# TRIM28 (Tripartite motif containing 28) in Felis catus [A0ABI8AP92]

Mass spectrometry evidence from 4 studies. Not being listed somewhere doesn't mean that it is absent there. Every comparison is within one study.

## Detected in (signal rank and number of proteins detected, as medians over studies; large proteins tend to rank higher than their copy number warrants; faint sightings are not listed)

- renal cortex — #670 of 2600 (1 study)
- renal medulla — #780 of 2400 (1 study)
- oocytes — #990 of 3200 (1 study)
- brain — #890 of 1300 (1 study)
- connective tissue — #1200 of 1800 (1 study)